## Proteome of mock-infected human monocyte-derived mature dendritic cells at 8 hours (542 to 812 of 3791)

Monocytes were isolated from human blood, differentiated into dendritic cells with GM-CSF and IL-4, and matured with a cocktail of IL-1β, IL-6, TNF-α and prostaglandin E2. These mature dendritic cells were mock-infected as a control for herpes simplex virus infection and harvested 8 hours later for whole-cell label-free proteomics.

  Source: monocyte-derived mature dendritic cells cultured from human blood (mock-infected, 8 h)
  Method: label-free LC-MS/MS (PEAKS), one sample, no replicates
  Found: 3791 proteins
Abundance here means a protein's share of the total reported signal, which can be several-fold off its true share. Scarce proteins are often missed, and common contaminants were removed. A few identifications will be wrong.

gene_name	protein	share (%)
PSMD1	26S proteasome non-ATPase regulatory subunit 1	0.031
MOB1A	MOB kinase activator 1A	0.031
RBM3	RNA-binding protein 3	0.031
RPS16	Small ribosomal subunit protein uS9	0.031
AKR1B1	Aldo-keto reductase family 1 member B1	0.031
FLII	Protein flightless-1 homolog	0.031
CPSF6	Cleavage and polyadenylation specificity factor subunit 6	0.031
ITGAX	Integrin alpha-X	0.031
FKBP2	Peptidyl-prolyl cis-trans isomerase FKBP2	0.031
CD86	T-lymphocyte activation antigen CD86	0.031
EIF6	Eukaryotic translation initiation factor 6	0.031
GARS1	Glycine--tRNA ligase	0.031
NPEPPS	Puromycin-sensitive aminopeptidase	0.03
MYO1F	Unconventional myosin-If	0.03
HMGB2	High mobility group protein B2	0.03
ETFB	Electron transfer flavoprotein subunit beta	0.03
RARS1	Arginine--tRNA ligase, cytoplasmic	0.03
RPS14	Small ribosomal subunit protein uS11	0.03
RAD23B	UV excision repair protein RAD23 homolog B	0.03
IL1RN	Interleukin-1 receptor antagonist protein	0.03
SOAT1	Sterol O-acyltransferase 1	0.03
PSMB3	Proteasome subunit beta type-3	0.03
NONO	Non-POU domain-containing octamer-binding protein	0.03
ARCN1	Archain 1 isoform CRA_a	0.03
RPS28	Small ribosomal subunit protein eS28	0.03
HSD17B10	3-hydroxyacyl-CoA dehydrogenase type-2	0.03
MBOAT7	Membrane-bound acylglycerophosphatidylinositol O-acyltransferase MBOAT7	0.029
AP1B1	AP-1 complex subunit beta-1	0.029
CTSL	Procathepsin L	0.029
RAB10	Ras-related protein Rab-10	0.029
PSMC3	26S protease regulatory subunit 6A	0.029
IDH3A	Isocitrate dehydrogenase [NAD] subunit alpha, mitochondrial	0.029
PPP1CB	Serine/threonine-protein phosphatase PP1-beta catalytic subunit	0.029
HMGA1	High mobility group protein HMG-I/HMG-Y	0.029
TMEM43	Transmembrane protein 43	0.029
RSU1	Ras suppressor protein 1	0.029
ERP44	Endoplasmic reticulum resident protein 44	0.029
PDHB	Pyruvate dehydrogenase E1 component subunit beta, mitochondrial	0.029
CD59	CD59 glycoprotein	0.029
PRMT1	Protein arginine N-methyltransferase 1	0.029
HLA-DPB1	HLA class II histocompatibility antigen, DP beta 1 chain	0.029
TXNDC5	Thioredoxin domain-containing protein 5	0.029
DYNC1H1	Cytoplasmic dynein 1 heavy chain 1	0.029
PACSIN2	Protein kinase C and casein kinase substrate in neurons protein 2	0.028
DCTN2	Dynactin subunit 2	0.028
SGPL1	Sphingosine-1-phosphate lyase 1	0.028
NCEH1	Neutral cholesterol ester hydrolase 1	0.028
AGFG2	Arf-GAP domain and FG repeat-containing protein 2	0.028
CNPY3	Protein canopy homolog 3	0.028
GPD1	Glycerol-3-phosphate dehydrogenase [NAD(+)], cytoplasmic	0.028
ELOB	Elongin-B	0.028
DARS1	Aspartate--tRNA ligase, cytoplasmic	0.028
MT-CO2	Cytochrome c oxidase subunit 2	0.028
AHSA1	Activator of 90 kDa heat shock protein ATPase homolog 1	0.028
CD9	Tetraspanin	0.028
ALYREF	THO complex subunit 4	0.028
EIF3I	Eukaryotic translation initiation factor 3 subunit I	0.028
RASSF2	Ras association domain-containing protein 2	0.028
SSR1	Translocon-associated protein subunit alpha	0.027
VARS	Valine--tRNA ligase	0.027
DPP3	Dipeptidyl peptidase 3	0.027
ARF4	ADP-ribosylation factor 4	0.027
CHMP4B	Charged multivesicular body protein 4b	0.027
HNRNPUL2	Heterogeneous nuclear ribonucleoprotein U-like protein 2	0.027
TXNDC17	Thioredoxin domain-containing protein 17	0.027
SLC25A24	Mitochondrial adenyl nucleotide antiporter SLC25A24	0.027
PSMD2	26S proteasome non-ATPase regulatory subunit 2	0.027
WIPF1	WAS/WASL-interacting protein family member 1	0.027
PAFAH1B1	Platelet-activating factor acetylhydrolase IB subunit beta	0.027
DDX17	Probable ATP-dependent RNA helicase DDX17	0.027
AK2	Adenylate kinase 2, mitochondrial	0.027
VPS29	Vacuolar protein sorting-associated protein 29	0.027
USO1	General vesicular transport factor p115	0.027
ESD	S-formylglutathione hydrolase	0.027
GART	Trifunctional purine biosynthetic protein adenosine-3	0.027
ATIC	Bifunctional purine biosynthesis protein ATIC	0.027
CMPK1	UMP-CMP kinase	0.027
HLA-DQA1	HLA class II histocompatibility antigen, DQ alpha 1 chain	0.027
SRI	Sorcin	0.027
NIBAN2	Protein Niban 2	0.027
RPL38	Large ribosomal subunit protein eL38	0.027
ATG3	Ubiquitin-like-conjugating enzyme ATG3	0.026
UGGT1	UDP-glucose:glycoprotein glucosyltransferase 1	0.026
TMX1	Thioredoxin-related transmembrane protein 1	0.026
SPN	Leukosialin	0.026
COPZ1	Coatomer subunit zeta-1	0.026
ACSL3	Fatty acid CoA ligase Acsl3	0.026
H1-5	Histone H1.5	0.026
SIRPA	Tyrosine-protein phosphatase non-receptor type substrate 1	0.026
KCTD12	BTB/POZ domain-containing protein KCTD12	0.026
CLTA	Clathrin light chain A	0.026
KHDRBS1	KH domain-containing, RNA-binding, signal transduction-associated protein 1	0.026
AP1M1	AP-1 complex subunit mu-1	0.026
HCK	Tyrosine-protein kinase	0.026
ABI1	Abl interactor 1	0.026
SERBP1	SERPINE1 mRNA-binding protein 1	0.026
TRIM28	Transcription intermediary factor 1-beta	0.026
RPS10	Small ribosomal subunit protein eS10	0.026
SEPTIN9	Septin-9	0.026
EIF2S2	Eukaryotic translation initiation factor 2 subunit 2	0.026
CAND1	Cullin-associated NEDD8-dissociated protein 1	0.026
AP2M1	AP-2 complex subunit mu	0.025
PHPT1	14 kDa phosphohistidine phosphatase	0.025
RAB6A	Ras-related protein Rab-6A	0.025
EWSR1	RNA-binding protein EWS	0.025
NFKB2	Nuclear factor NF-kappa-B p100 subunit	0.025
MYH6	Myosin-6	0.025
RPS17	Small ribosomal subunit protein eS17	0.025
MTDH	Protein LYRIC	0.025
RAB18	Ras-related protein Rab-18	0.025
ITGAM	Integrin alpha-M	0.025
TBXAS1	Thromboxane-A synthase	0.025
SLC27A3	Long-chain fatty acid transport protein 3	0.025
MAPRE1	Microtubule-associated protein RP/EB family member 1	0.025
FUS	RNA-binding protein FUS	0.025
PSMB9	Proteasome subunit beta type-9	0.025
RPS15A	Small ribosomal subunit protein uS8	0.025
ABHD10	Palmitoyl-protein thioesterase ABHD10, mitochondrial	0.025
MAT2B	Methionine adenosyltransferase 2 subunit beta	0.025
CRYZL1	Quinone oxidoreductase-like protein 1	0.025
PYGB	Glycogen phosphorylase, brain form	0.025
BZW1	eIF5-mimic protein 2	0.025
TRA2B	Transformer-2 protein homolog beta	0.025
RPL32	60S ribosomal protein L32	0.025
CBR1	Carbonyl reductase [NADPH] 1	0.025
NCF2	Neutrophil cytosol factor 2	0.025
PSMC5	26S proteasome regulatory subunit 8	0.025
ALOX15B	Polyunsaturated fatty acid lipoxygenase ALOX15B	0.025
EIF3A	Eukaryotic translation initiation factor 3 subunit A	0.025
LYPLA2	Acyl-protein thioesterase 2	0.024
PPP2CA	Serine/threonine-protein phosphatase 2A catalytic subunit alpha isoform	0.024
GAA	Lysosomal alpha-glucosidase	0.024
FABP3	Fatty acid-binding protein heart	0.024
ACTBL2	Beta-actin-like protein 2	0.024
ELAVL1	ELAV-like protein 1	0.024
PCK2	Phosphoenolpyruvate carboxykinase [GTP], mitochondrial	0.024
MVD	Diphosphomevalonate decarboxylase	0.024
U2AF2	Splicing factor U2AF 65 kDa subunit	0.024
EIF5	Eukaryotic translation initiation factor 5	0.024
OGDH	2-oxoglutarate dehydrogenase complex component E1	0.024
RPL8	60S ribosomal protein L8	0.024
ACP1	Low molecular weight phosphotyrosine protein phosphatase	0.024
RAB1B	Ras-related protein Rab-1B	0.024
SEC31A	Protein transport protein Sec31A	0.024
EIF4G1	Eukaryotic translation initiation factor 4 gamma 1	0.024
TSN	Translin	0.024
CPT1A	Carnitine O-palmitoyltransferase 1, liver isoform	0.024
AKR7A2	Aflatoxin B1 aldehyde reductase member 2	0.024
GABARAPL2	Gamma-aminobutyric acid receptor-associated protein-like 2	0.024
PPP1R18	Phostensin	0.024
PIP4K2C	Phosphatidylinositol 5-phosphate 4-kinase type-2 gamma	0.024
EIF3J	Eukaryotic translation initiation factor 3 subunit J	0.024
SNRPD1	Small nuclear ribonucleoprotein Sm D1	0.024
SDHA	Succinate dehydrogenase [ubiquinone] flavoprotein subunit mitochondrial	0.024
DDX1	ATP-dependent RNA helicase DDX1	0.024
EFHD2	EF-hand domain-containing protein D2	0.024
YARS1	Tyrosine--tRNA ligase, cytoplasmic	0.023
AIMP1	Aminoacyl tRNA synthase complex-interacting multifunctional protein 1	0.023
EML4	Echinoderm microtubule-associated protein-like 4	0.023
MALT1	Mucosa-associated lymphoid tissue lymphoma translocation protein 1	0.023
PEPD	Xaa-Pro dipeptidase	0.023
SUCLG1	Succinate--CoA ligase [ADP/GDP-forming] subunit alpha, mitochondrial	0.023
HNRNPH2	Heterogeneous nuclear ribonucleoprotein H2	0.023
PTPRC	Receptor-type tyrosine-protein phosphatase C	0.023
SPCS1	Signal peptidase complex subunit 1	0.023
DDX39B	Spliceosome RNA helicase DDX39B	0.023
SNRPB	Small nuclear ribonucleoprotein-associated proteins B and B'	0.023
KIF5B	Kinesin-1 heavy chain	0.023
XPNPEP1	Xaa-Pro aminopeptidase 1	0.023
MPO	Myeloperoxidase	0.023
PSMC2	26S proteasome regulatory subunit 7	0.023
NOP56	Nucleolar protein 56	0.023
APEH	Acylamino-acid-releasing enzyme	0.023
RUFY1	RUN and FYVE domain-containing protein 1	0.023
ERH	Enhancer of rudimentary homolog	0.023
AIP	AH receptor-interacting protein	0.023
AP2A1	AP-2 complex subunit alpha-1	0.023
ILK	Scaffold protein ILK	0.023
RPL10	Large ribosomal subunit protein uL16	0.023
AIFM1	Apoptosis-inducing factor 1, mitochondrial	0.023
ACOT9	Acyl-coenzyme A thioesterase 9, mitochondrial	0.023
TOR1AIP1	Torsin-1A-interacting protein 1	0.022
NSUN2	RNA cytosine C(5)-methyltransferase NSUN2	0.022
DYNLRB1	Dynein light chain roadblock-type 1	0.022
SEPTIN6	Septin-6	0.022
CD81	Tetraspanin	0.022
ETF1	Eukaryotic peptide chain release factor subunit 1	0.022
ATP5MK	ATP synthase F(0) complex subunit k, mitochondrial	0.022
EHD1	EH domain-containing protein 1	0.022
GNA13	Guanine nucleotide-binding protein subunit alpha-13	0.022
RPL21	Large ribosomal subunit protein eL21	0.022
GRB2	Growth factor receptor-bound protein 2	0.022
CSK	Tyrosine-protein kinase CSK	0.022
DLST	Dihydrolipoyllysine-residue succinyltransferase component of 2-oxoglutarate dehydrogenase complex, mitochondrial	0.022
EPB41L2	Band 4.1-like protein 2	0.022
ARRB1	Beta-arrestin-1	0.022
ADK	Adenosine kinase	0.022
SYNE1	Nesprin-1	0.022
ACSL1	Long-chain-fatty-acid--CoA ligase 1	0.022
CDA	Cytidine deaminase	0.022
DYNC1I2	Cytoplasmic dynein 1 intermediate chain 2	0.022
UBE2I	SUMO-conjugating enzyme	0.022
CYCS	Cytochrome c	0.022
HMOX1	Heme oxygenase 1	0.022
SNRPD2	Small nuclear ribonucleoprotein Sm D2	0.022
HSD17B12	Very-long-chain 3-oxoacyl-CoA reductase	0.022
NCKAP1L	Nck-associated protein 1-like	0.022
TMOD3	Tropomodulin-3	0.022
TNPO1	Transportin-1	0.022
GET3	ATPase GET3	0.022
RRBP1	Ribosome-binding protein 1	0.022
TBCB	Tubulin-folding cofactor B	0.021
GNG5	Guanine nucleotide-binding protein G(I)/G(S)/G(O) subunit gamma-5	0.021
LYPLA1	Acyl-protein thioesterase 1	0.021
DST	Dystonin	0.021
RPL19	Ribosomal protein L19	0.021
PIP4K2A	Phosphatidylinositol 5-phosphate 4-kinase type-2 alpha	0.021
ITGB1	Integrin beta-1	0.021
PIK3R4	Phosphoinositide 3-kinase regulatory subunit 4	0.021
APOBR	Apolipoprotein B receptor	0.021
TIGAR	Fructose-2,6-bisphosphatase TIGAR	0.021
EIF2S1	Eukaryotic translation initiation factor 2 subunit 1	0.021
SF1	Splicing factor 1	0.021
CAPN2	Calpain-2 catalytic subunit	0.021
GFM1	Elongation factor G, mitochondrial	0.021
PTGS1	Prostaglandin G/H synthase 1	0.021
EIF3F	Eukaryotic translation initiation factor 3 subunit F	0.021
ATP5J2-PTCD1	ATP5J2-PTCD1 readthrough	0.021
BTF3	Transcription factor BTF3	0.021
SARS1	Serine--tRNA ligase, cytoplasmic	0.021
PITPNB	Phosphatidylinositol transfer protein beta isoform	0.021
IQGAP2	Ras GTPase-activating-like protein IQGAP2	0.021
CELF2	CUGBP Elav-like family member 2	0.021
NGLY1	Peptide-N(4)-(N-acetyl-beta-glucosaminyl)asparagine amidase	0.021
SSB	Lupus La protein	0.02
H3BN98	40S ribosomal protein S15a	0.02
STAT5A	Signal transducer and activator of transcription 5A	0.02
PHB2	Prohibitin-2	0.02
STRAP	Serine-threonine kinase receptor-associated protein	0.02
TMPO	Lamina-associated polypeptide 2, isoforms beta/gamma	0.02
CASP3	Caspase-3	0.02
SUGT1	Protein SGT1 homolog	0.02
EIF3E	Eukaryotic translation initiation factor 3 subunit E	0.02
TM9SF2	Transmembrane 9 superfamily member 2	0.02
PSMB2	Proteasome subunit beta type-2	0.02
ALG2	Alpha-1,3/1,6-mannosyltransferase ALG2	0.02
HSD11B1	11-beta-hydroxysteroid dehydrogenase 1	0.02
TUBB2A	Tubulin beta-2A chain	0.02
GLRX	Glutaredoxin-1	0.02
TMED9	Transmembrane emp24 domain-containing protein 9	0.02
SF3B2	Splicing factor 3B subunit 2	0.02
GNAI3	Guanine nucleotide-binding protein G(i) subunit alpha-3	0.02
LAMTOR5	Ragulator complex protein LAMTOR5	0.02
FKBP3	Peptidyl-prolyl cis-trans isomerase FKBP3	0.02
MATR3	Matrin-3	0.02
LPCAT2	Lysophosphatidylcholine acyltransferase 2	0.02
WASHC5	WASH complex subunit 5	0.02
PRKAR1A	cAMP-dependent protein kinase type I-alpha regulatory subunit	0.02
TTC39B	Tetratricopeptide repeat protein 39B	0.02
SF3B1	Splicing factor 3B subunit 1	0.02
RPS12	Small ribosomal subunit protein eS12	0.02
ARPC3	Actin-related protein 2/3 complex subunit 3	0.02
SPG21	Maspardin	0.02
IMPDH2	Inosine-5'-monophosphate dehydrogenase 2	0.02
SH3BP1	SH3 domain-binding protein 1	0.02
GRSF1	G-rich sequence factor 1	0.02
SRGN	Serglycin	0.02
DEK	Protein DEK	0.02
SASH3	SAM and SH3 domain-containing protein 3	0.019
NSFL1C	NSFL1 cofactor p47	0.019
SLC3A2	4F2 cell-surface antigen heavy chain	0.019